## SM 18:1;O2/21:0

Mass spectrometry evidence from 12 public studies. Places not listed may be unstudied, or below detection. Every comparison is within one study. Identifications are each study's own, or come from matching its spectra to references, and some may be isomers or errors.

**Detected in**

- heart (Mus musculus) | 2 studies
- blood serum (Homo sapiens) | 1 study
- SKOV3IP1 cells (Homo sapiens) | 1 study
- blood plasma (Homo sapiens) | 1 study
- MIA PaCa-2 cells (Homo sapiens) | 1 study
- brown adipose tissue (Mus musculus) | 1 study
- ear skin (Mus musculus) | 1 study
- kidney (Mus musculus) | 1 study
- white adipose tissue (Mus musculus) | 1 study
- lung (Mus musculus) | 1 study
- lung (Mus musculus with Mycobacterium tuberculosis) | 1 study
- inguinal adipose tissue (Mus musculus) | 1 study
- perigonadal adipose tissue (Mus musculus) | 1 study
- spinal cord (Mus musculus) | 1 study
- bone marrow-derived macrophages (Mus musculus) | 1 study

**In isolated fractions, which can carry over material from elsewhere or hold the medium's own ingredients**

- heart, mitochondria (Mus musculus) | 1 study
- skeletal muscle, mitochondria (Mus musculus) | 1 study

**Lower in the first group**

- LPS plus IFNγ vs untreated — bone marrow-derived macrophages from mice — 2.4-fold (n=4)
- 12 weeks after Mycobacterium tuberculosis infection vs uninfected — lung of adult female BALB/c mice — 1.8-fold (n=5)